**PF3D7_1136300 – Tudor staphylococcal nuclease in Plasmodium falciparum**

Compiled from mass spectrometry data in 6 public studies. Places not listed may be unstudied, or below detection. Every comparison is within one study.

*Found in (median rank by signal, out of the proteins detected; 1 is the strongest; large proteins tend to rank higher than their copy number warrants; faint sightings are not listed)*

- cultured cells (Plasmodium falciparum with Homo sapiens) | rank 250 of 2500 (1 study)
- gametocytes | rank 340 of 4300 (1 study)
- asexual blood stage (Plasmodium falciparum with Homo sapiens) | rank 520 of 5900 (1 study)
- cultured cells | rank 400 of 3500 (3 studies, 200 to 590)
- stage V gametocytes | rank 640 of 2300 (1 study)

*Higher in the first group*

- Plasmodium falciparum IGP2 gametocytes in cultured human red blood cells; DPL deletion vs wild type, day 9: 1.6× (n=4)